== Schizosaccharomyces pombe rpn6 Probable 26S proteasome regulatory subunit rpn6 ==

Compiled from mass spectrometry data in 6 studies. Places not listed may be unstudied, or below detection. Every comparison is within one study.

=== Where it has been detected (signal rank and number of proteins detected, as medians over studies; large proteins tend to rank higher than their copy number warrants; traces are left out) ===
cultured cells | #490 of 1800 (4 studies, 200 to 580)

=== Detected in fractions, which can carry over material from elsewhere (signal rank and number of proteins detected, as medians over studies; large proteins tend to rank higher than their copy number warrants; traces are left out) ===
cultured cells, culture medium | #240 of 2800 (1 study)

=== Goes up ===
fission yeast p41-nmt1:slp1 cells grown in EMM; thiamine (4 h, slp1 repression) vs 0 h: 1.7-fold (n=4)
fission yeast p41-nmt1:slp1 cells grown in EMM; thiamine (5 h, slp1 repression) vs 0 h: 1.8-fold (n=4)
fission yeast p41-nmt1:slp1 cells grown in EMM; thiamine (6 h, slp1 repression) vs 0 h: 2-fold (n=4)

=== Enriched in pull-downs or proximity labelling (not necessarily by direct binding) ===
anti-GFP pull-downs from Schizosaccharomyces pombe cells; Epe1-GFP pull-down vs untagged control: 4.4-fold (n=3)